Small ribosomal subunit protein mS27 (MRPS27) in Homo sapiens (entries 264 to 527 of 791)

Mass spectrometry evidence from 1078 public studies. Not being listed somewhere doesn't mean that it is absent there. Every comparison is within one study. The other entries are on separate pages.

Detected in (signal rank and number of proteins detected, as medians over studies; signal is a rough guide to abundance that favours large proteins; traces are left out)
- SK-N-BE(2) cells (Homo sapiens with Human alphaherpesvirus 3); #1700 of 5600 (1 study)
- CD4+ T cells; #2000 of 7700 (2 studies, 1100 to 2900)
- Caco-2 cells (Homo sapiens with Severe acute respiratory syndrome coronavirus 2); #1600 of 5100 (4 studies, 970 to 2400)
- Jurkat cells; #1800 of 6200 (17 studies, middle half 1500 to 2100)
- T2 cells; #1600 of 4700 (1 study)
- iPSC-derived cardiomyocyte differentiation culture; #1500 of 4400 (1 study)
- fibroblasts (Homo sapiens with Human betaherpesvirus 5); #1900 of 6900 (1 study)
- SEM cells; #2100 of 8100 (1 study)
- skin organoid epidermis; #2000 of 7100 (1 study)
- PL-21 cells; #1800 of 5700 (1 study)
- SKM-1 cells; #1800 of 6000 (1 study)
- CD34+ bone marrow cells; #1500 of 4100 (1 study)
- AML cells; #1800 of 5800 (4 studies, 950 to 1900)
- brown adipocytes; #1300 of 3100 (1 study)
- HUVEC-CS cells; #1800 of 5900 (1 study)
- umbilical vein endothelial cells; #1800 of 5600 (4 studies, 1100 to 2400)
- HT-1080 cells; #1700 of 5000 (5 studies, 960 to 2000)
- KG-1 cells; #1800 of 6000 (1 study)
- KG-1a cells; #1800 of 6000 (1 study)
- MDA-MB-415 cells; #1500 of 4000 (1 study)
- iPSC-derived astrocytes; #1900 of 6800 (4 studies, 1200 to 2700)
- SK-MEL-28 cells; #2000 of 7000 (2 studies, 1500 to 2500)
- BEAS-2B cells; #1700 of 5100 (2 studies, 1600 to 1800)
- NCI-H1568 cells; #2000 of 7200 (1 study)
- AGS cells; #1700 of 5300 (3 studies, 1600 to 2700)
- skin tumor; #1900 of 6500 (1 study)
- ML-2 cells; #1800 of 5800 (1 study)
- RPMI-8226 cells; #1900 of 6200 (2 studies, 1700 to 2100)
- HEK293A cells; #1600 of 4400 (1 study)
- MOLT-4 cells; #1800 of 5600 (2 studies, 1500 to 2100)
- LM3 cells; #1800 of 5300 (1 study)
- luminal progenitor cells; #1800 of 5800 (1 study)
- peripheral blood leukemia cells; #1800 of 5600 (3 studies, 1800 to 2100)
- Huh7 xenograft tumor (Homo sapiens with Mus musculus); #1600 of 4400 (1 study)
- iPSC-derived macrophages; #1800 of 5300 (3 studies, 1700 to 2300)
- MDA-MB-435 cells; #1100 of 2000 (1 study)
- kidney; #1500 of 3900 (5 studies, 1300 to 1700)
- colorectal cancer organoids; #1900 of 6200 (3 studies, 1400 to 1900)
- H4 neuroglioma cells; #1400 of 3500 (1 study)
- OCI-AML3 cells; #1600 of 4300 (3 studies, 1500 to 2000)
- medulloblastoma tumor; #2200 of 8300 (1 study)
- HSC-6 cells; #1400 of 3200 (1 study)
- THP-1 cells (Homo sapiens with Semliki Forest virus); #1700 of 4900 (1 study)
- induced neurons; #2000 of 6400 (5 studies, 1400 to 2700)
- DU145 cells; #2000 of 6200 (2 studies, 1900 to 2000)
- EOL-1 cells; #1900 of 5900 (1 study)
- HFFF2 cells (Homo sapiens with Human betaherpesvirus 5); #2100 of 6800 (1 study)
- Flp-In 293 cells; #2200 of 7700 (1 study)
- NUGC cells; #1200 of 2200 (1 study)
- skeletal muscle; #1600 of 4200 (5 studies, 1500 to 3000)
- hTERT RPE-1 cells; #2100 of 7100 (3 studies, 1500 to 3200)
- THP-1 cells; #1900 of 5900 (12 studies, middle half 1800 to 2200)
- hepatocyte spheroids; #1500 of 3400 (2 studies, 1200 to 1700)
- cardiac organoids; #1800 of 5200 (2 studies, 1600 to 2000)
- H460 cells; #1700 of 4800 (2 studies, 1700 to 1800)
- diffuse intrinsic pontine glioma cells; #1300 of 2600 (1 study)
- DKFZ-BT40 cells; #1900 of 5600 (1 study)
- OKF6/TERT1 cells; #1600 of 4100 (1 study)
- foreskin fibroblasts; #2100 of 7200 (1 study)
- differentiated neural progenitor cells; #1900 of 5900 (1 study)
- HCC1937 cells; #1600 of 4100 (1 study)
- hCMEC/D3 cells; #1900 of 5500 (2 studies, 1500 to 2200)
- Patu-T cells; #1300 of 2800 (1 study)
- UPMD2 cells; #1400 of 3200 (1 study)
- HepaRG cells; #1200 of 2200 (2 studies, 940 to 1500)
- AMO-1 cells; #1900 of 5300 (1 study)
- T-ALL cells; #1800 of 4800 (2 studies, 1300 to 2300)
- JHOC-5 cells; #2100 of 6900 (2 studies, 2100 to 2200)
- SK-N-SH cells (Homo sapiens with West Nile virus); #1500 of 3200 (1 study)
- SQ20B cells; #1500 of 3200 (1 study)
- 1321N1 cells; #2700 of 11000 (1 study)
- left ventricle myocardium; #1400 of 2700 (2 studies, 1300 to 1400)
- SK-HEP-1 cells; #1600 of 3600 (1 study)
- SK-N-SH cells (Homo sapiens with Japanese encephalitis virus); #1500 of 3200 (1 study)
- endometrium; #1600 of 4000 (1 study)
- UPMM3 cells; #1500 of 3200 (1 study)
- HEL92.1.7 cells; #2000 of 5800 (1 study)
- ARPE-19 cells; #2100 of 6600 (2 studies, 2000 to 2300)
- myospheres; #1300 of 2500 (1 study)
- N/TERT keratinocytes; #1800 of 4700 (1 study)
- stem cell-derived cerebral organoids; #2000 of 5600 (1 study)
- Ewing sarcoma xenograft tumors (Homo sapiens with Mus musculus); #2000 of 5600 (1 study)
- neurons; #2000 of 5800 (1 study)
- OCI cells; #1400 of 2900 (1 study)
- iPSC-derived retinal pigment epithelium; #2300 of 7600 (1 study)
- microglia; #2200 of 7200 (1 study)
- SCC-25 cells; #1500 of 3300 (1 study)
- HPAF-II cells; #1600 of 3800 (2 studies, 1500 to 1800)
- SK-N-BE(2)-C cells; #1800 of 4700 (1 study)
- A549-hACE2 cells; #2200 of 6700 (1 study)
- cardiac microtissue; #1500 of 3300 (1 study)
- JSQ-3 cells; #1500 of 3300 (1 study)
- fibroblasts; #2300 of 7300 (3 studies, 1000 to 3500)
- AsPC-1 cells; #1700 of 4000 (3 studies, 690 to 1800)
- double-positive cells; #2000 of 5800 (1 study)
- lung adenocarcinoma cells; #2300 of 7100 (2 studies, 1000 to 3500)
- CHLA-266 cells; #1400 of 2700 (1 study)
- colon mucosa; #1800 of 4600 (2 studies, 1600 to 2100)
- SET-2 cells; #2100 of 5900 (1 study)
- cancer-associated fibroblasts; #2200 of 6700 (2 studies, 1900 to 2500)
- A549-hACE2 cells (Homo sapiens with Severe acute respiratory syndrome coronavirus 2); #2200 of 6700 (1 study)
- MM.1S cells; #2000 of 5600 (8 studies, middle half 1900 to 2300)
- DLD-1 cells; #1800 of 4200 (8 studies, middle half 1700 to 2000)
- pancreatic islets; #2100 of 5800 (2 studies, 1700 to 2400)
- HCT-15 cells; #2100 of 5900 (2 studies, 1800 to 2300)
- HFF-1 cells (Homo sapiens with Human betaherpesvirus 5); #1900 of 5100 (1 study)
- OV81.2 cells; #2300 of 7200 (1 study)
- heart; #1800 of 4200 (3 studies, 1600 to 1800)
- BeWo b30 cells; #1700 of 4000 (1 study)
- urothelial cells (Homo sapiens with BK polyomavirus); #2400 of 7500 (1 study)
- testis; #2100 of 5700 (1 study)
- RD cells (Homo sapiens with Enterovirus A71); #1400 of 2600 (1 study)
- urothelial cells; #2400 of 7500 (1 study)
- granulosa cells; #1700 of 4000 (4 studies, 1500 to 2600)
- brain microvascular endothelial cells; #1900 of 4900 (5 studies, 1600 to 2200)
- kidney tubules; #1900 of 5000 (1 study)
- MM6 cells; #2100 of 5900 (1 study)
- iPSC-derived cardioids; #1900 of 4600 (1 study)
- esophagus; #2100 of 5900 (2 studies, 1700 to 2500)
- HFF-1 cells; #2000 of 5400 (3 studies, 1100 to 2400)
- OMM2.3 cells; #1600 of 3300 (1 study)
- pancreas; #2200 of 6200 (3 studies, 2100 to 3000)
- SW480 and SW620 cells; #1700 of 3700 (1 study)
- T cells; #1900 of 4800 (4 studies, 1500 to 2100)
- right atrial appendage; #1800 of 3900 (1 study)
- Burkitt lymphoma tumor; #1900 of 4900 (1 study)
- liver metastasis; #2300 of 7000 (1 study)
- NB4 cells; #2000 of 4900 (2 studies, 1900 to 2100)
- bile duct; #1900 of 4600 (1 study)
- cortical organoids; #2000 of 4800 (3 studies, 1900 to 2200)
- endothelial colony forming cells; #2600 of 8300 (1 study)
- glioblastoma primary cells; #1600 of 3200 (1 study)
- OMM2.5 cells; #1600 of 3400 (1 study)
- iPSC-derived podocytes; #1700 of 3400 (1 study)
- LS174T cells; #2000 of 4700 (2 studies, 1900 to 2000)
- Ishikawa cells; #2100 of 5400 (2 studies, 2000 to 2100)
- NCI-H292 cells; #1300 of 2000 (1 study)
- HFFF2 cells; #2300 of 6700 (1 study)
- hepatic stellate cells; #2300 of 6400 (1 study)
- A431/CCKBR cells; #1700 of 3500 (1 study)
- olfactory neuroepithelial cells; #1500 of 2900 (1 study)
- Mono-Mac-6 cells; #2200 of 6000 (1 study)
- pancreatic duct-like organoids; #2100 of 5200 (2 studies, 1700 to 2400)
- SGBS preadipocytes; #1500 of 2600 (1 study)
- jejunal enterocytes; #2300 of 6200 (1 study)
- amniotic fluid cells; #1500 of 2700 (1 study)
- A549 cells (Homo sapiens with Severe acute respiratory syndrome coronavirus 2); #1900 of 4500 (3 studies, 1400 to 2500)
- dermal lymphatic endothelial cells; #2000 of 4600 (1 study)
- H9 embryonic stem cells; #1900 of 4600 (1 study)
- iPSC-derived neurons; #2400 of 6800 (6 studies, 1700 to 3000)
- PEER cells; #1700 of 3400 (1 study)
- 92-1 cells; #1600 of 2900 (1 study)
- JeKo-1 cells; #2200 of 5500 (1 study)
- SeAx cells; #1700 of 3500 (1 study)
- high-grade glioma; #2000 of 4600 (1 study)
- hematopoietic stem cells; #1700 of 3500 (1 study)
- astrocytes (Homo sapiens with Human immunodeficiency virus 1 with Severe acute respiratory syndrome coronavirus 2); #2200 of 5600 (1 study)
- bone marrow mesenchymal stromal cells; #2000 of 4800 (2 studies, 1900 to 2200)
- blastocyst; #2200 of 5800 (1 study)
- synovial fibroblasts; #2300 of 6000 (1 study)
- H4 cells; #2100 of 5100 (1 study)
- JJN-3 cells; #2700 of 8400 (1 study)
- germinal vesicle oocytes; #2300 of 6000 (1 study)
- colorectal adenoma; #2100 of 5200 (2 studies, 1400 to 2800)
- A1847 cells; #1900 of 4400 (1 study)
- bone marrow mesenchymal stem cells; #2200 of 5500 (2 studies, 1800 to 2600)
- SCC13 cells; #1900 of 4400 (1 study)
- soleus muscle; #2000 of 4700 (2 studies, 1400 to 2700)
- patient-derived glioblastoma cells; #1900 of 4100 (1 study)
- liver sinusoidal endothelial cells; #2400 of 6800 (1 study)
- U937 cells; #2200 of 5400 (6 studies, 1800 to 2800)
- keratinocytes; #1900 of 4100 (6 studies, 1700 to 2300)
- medulloblastoma; #2600 of 7700 (2 studies, 2200 to 3000)
- NBL-S cells; #1800 of 3900 (1 study)
- endothelial cells; #1900 of 4300 (1 study)
- placenta barrier model; #2500 of 7000 (1 study)
- astrocytes (Homo sapiens with Severe acute respiratory syndrome coronavirus 2); #2200 of 5600 (1 study)
- OCI-Ly1 cells; #2600 of 7900 (1 study)
- exocrine pancreas; #2300 of 5800 (2 studies, 1800 to 2700)
- kidney cortex; #2000 of 4600 (2 studies, 1900 to 2100)
- colon; #2000 of 4400 (4 studies, 1600 to 2700)
- iPSC-derived midbrain dopaminergic neurons; #2500 of 6800 (2 studies, 2000 to 2900)
- ES-2 cells; #2100 of 4800 (1 study)
- ChiPS4 cells; #1900 of 3900 (1 study)
- naive pluripotent stem cells; #2000 of 4300 (1 study)
- lentoid bodies; #2800 of 8700 (1 study)
- adrenal gland; #2400 of 6300 (3 studies, 1300 to 2900)
- coronary artery endothelial cells; #2100 of 4700 (3 studies, 1700 to 2100)
- memory T cells; #2200 of 5500 (1 study)
- osteoblasts; #2500 of 7100 (1 study)
- iPSC-derived microglia; #2400 of 6500 (3 studies, 2100 to 2500)
- retinal pigment epithelium; #2600 of 7100 (1 study)
- gingival fibroblasts (Homo sapiens with Human alphaherpesvirus 1); #2200 of 5200 (1 study)
- KM12L4a cells; #2300 of 5600 (1 study)
- mammary xenograft tumor (Homo sapiens with Mus musculus); #2700 of 8100 (1 study)
- UT-7 cells; #2300 of 5900 (1 study)
- NCI-H2030 cells; #2300 of 5600 (2 studies, 1800 to 2800)
- skull; #2200 of 5100 (1 study)
- SaOS-2 cells; #2500 of 7000 (1 study)
- lung microvascular endothelial cells; #2100 of 4600 (1 study)
- UPMM2 cells; #1700 of 3000 (1 study)
- prefrontal cortex; #2800 of 8500 (1 study)
- IGROV1 cells; #2200 of 5200 (1 study)
- WaGa cells (Homo sapiens with Merkel cell polyomavirus); #2000 of 4200 (1 study)
- NUGC-4 cells; #1500 of 2300 (1 study)
- PEO1 cells; #2400 of 6300 (1 study)
- mammary epithelial and breast cancer cell lines; #2000 of 4300 (1 study)
- hepatocyte-like cells; #1800 of 3300 (1 study)
- aortic endothelial cells; #2400 of 6100 (2 studies, 1900 to 3000)
- breast tumor; #2000 of 4400 (4 studies, 1500 to 2400)
- cerebral organoids; #2400 of 6100 (7 studies, 840 to 4400)
- THP-1 macrophages; #2300 of 5500 (7 studies, 1700 to 3200)
- CCRF-CEM cells; #1900 of 3600 (1 study)
- stem cell-derived islets; #2100 of 4700 (1 study)
- A-498 cells; #2300 of 5300 (2 studies, 2200 to 2400)
- PC-3 and PC-3M cells; #1600 of 2600 (1 study)
- brain endothelial cells; #2900 of 8500 (1 study)
- ACHN cells; #1900 of 3400 (1 study)
- THP-1 macrophages (Homo sapiens with Vaccinia virus); #2700 of 7200 (1 study)
- peripheral blood AML blasts; #2400 of 5500 (1 study)
- vertebra; #2400 of 5700 (1 study)
- colorectal tumor; #2300 of 5100 (4 studies, 2100 to 3400)
- exocrine pancreas parenchyma; #1600 of 2500 (1 study)
- RS4;11 cells; #2400 of 5800 (1 study)
- renal proximal tubular epithelial cells; #2800 of 7500 (1 study)
- MUTZ-3 cells; #2100 of 4200 (1 study)
- lung tumor; #2600 of 6600 (3 studies, 2400 to 4300)
- SKOV3-IP1 cells; #2600 of 6300 (1 study)
- pancreatic β-like cell spheroids; #1600 of 2400 (1 study)
- U251 cells; #2400 of 5400 (3 studies, 1900 to 2400)
- Hs 766T cells; #1700 of 2700 (1 study)
- ReN-derived astrocytes; #1600 of 2300 (1 study)
- SUP-T1 cells; #1800 of 3100 (1 study)
- HGEK-16 gingival keratinocytes; #1800 of 3100 (1 study)
- nasal epithelium ALI culture; #2100 of 4300 (1 study)
- epithelial cells; #1700 of 2900 (1 study)
- craniopharyngioma; #2000 of 3600 (1 study)
- RMG-1 cells; #1600 of 2500 (1 study)
- CD8+ CAR-T cells; #2600 of 6400 (1 study)
- HFF cells infected with parasites (Toxoplasma gondii with Homo sapiens); #2100 of 4000 (1 study)
- HBEC3-KT cells; #2200 of 4600 (1 study)
- OVSAHO cells; #2300 of 5000 (1 study)
- PL45 cells; #1600 of 2500 (1 study)
- adipocytes; #2000 of 3700 (2 studies, 1700 to 2300)
- KGN cells; #2100 of 4100 (3 studies, 2100 to 2600)
- nasal epithelium ALI culture (Homo sapiens with Severe acute respiratory syndrome coronavirus 2); #2200 of 4300 (1 study)
- renal proximal tubular epithelial cells (Homo sapiens with BK polyomavirus); #2900 of 7500 (1 study)
- KARPAS-45 cells; #1900 of 3400 (1 study)
- kidney endothelial cells; #3000 of 8500 (1 study)
- NIH:OVCAR-3 cells; #2300 of 4900 (1 study)
- ovarian tumor; #2800 of 7300 (3 studies, 2500 to 3200)
- synovial membrane; #2800 of 7000 (1 study)
- SW48 cells; #1900 of 3400 (1 study)
- lung endothelial cells; #3100 of 8500 (1 study)
- H1944 cells; #1700 of 2700 (1 study)
- HGEK-16 gingival keratinocytes (Homo sapiens with Aggregatibacter aphrophilus with Aggregatibacter actinomycetemcomitans); #1900 of 3300 (1 study)
- pleura; #2500 of 5500 (1 study)
- SUIT-2 cells; #1700 of 2500 (1 study)
- pelvis; #2500 of 5400 (1 study)
- P12-ICHIKAWA cells; #1900 of 3300 (1 study)
- jejunal mucosa; #2700 of 6400 (1 study)
- iPSC-derived dopaminergic neurons; #3100 of 8800 (1 study)
- liver spheroids; #2000 of 3700 (2 studies, 950 to 3200)
- MKL-1 cells (Homo sapiens with Merkel cell polyomavirus); #2100 of 3900 (1 study)